## Ketogenic LCT diet versus control diet in A375 melanoma xenograft tumors in mice

A375 is a BRAF-mutant human melanoma cell line, grown here as xenografts in immunocompromised mice. Once tumors were established, the mice were switched to either a control diet or a ketogenic diet based on long-chain triglycerides. A ketogenic diet has very high fat and very little carbohydrate, which raises circulating ketone bodies. Whole tumors were analysed with a targeted panel of small polar metabolites and fatty acids.

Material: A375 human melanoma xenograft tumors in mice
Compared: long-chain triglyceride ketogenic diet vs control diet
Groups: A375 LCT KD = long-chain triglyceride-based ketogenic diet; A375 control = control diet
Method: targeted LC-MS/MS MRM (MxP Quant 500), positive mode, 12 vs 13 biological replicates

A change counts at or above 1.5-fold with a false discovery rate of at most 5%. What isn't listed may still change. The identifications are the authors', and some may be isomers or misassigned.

Of 69 compounds compared, 9 were higher and none lower in “A375 LCT KD” than in “A375 control”.

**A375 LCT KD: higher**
3-Aminobutyric acid [50×]
Taurocholic acid [4.1×]
Tauromuricholic acid [3.8×]
1-Methylhistidine [3.5×]
Betaine [3.3×]
FA 20:2 [3.1×]
3-Methylhistidine [2.7×]
Linoleic acid [2×]
Citrulline [1.6×]

All the significant changes are increases. The largest is 3-aminobutyric acid, followed by taurine-conjugated bile acids and 1-methylhistidine. The bile acids and the diet-derived linoleic acid probably reflect altered blood content under the high-fat diet rather than tumor-cell metabolism.